**Schizosaccharomyces pombe pop1 – Ribonucleases P/MRP protein subunit pop1**

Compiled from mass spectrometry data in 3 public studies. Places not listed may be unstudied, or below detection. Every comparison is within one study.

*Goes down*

- phosphate-free medium for 8 h vs before starvation, in Schizosaccharomyces pombe whole-cell lysates: 1.4-fold
- phosphate-free medium for 12 h vs before starvation, in Schizosaccharomyces pombe whole-cell lysates: 1.5-fold
- phosphate-free medium for 24 h vs before starvation, in Schizosaccharomyces pombe whole-cell lysates: 1.7-fold
- phosphate starvation for 12 h vs phosphate-replete medium, in culture medium of Schizosaccharomyces pombe cells grown in defined synthetic medium for 12 h: quantified only in phosphate-replete (n=3)

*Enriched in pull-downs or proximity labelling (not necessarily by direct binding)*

- Bin3-Protein A pull-down vs untagged control pull-down, in Protein A pull-downs from Schizosaccharomyces pombe cells: quantified only in Bin3 bait (n=2)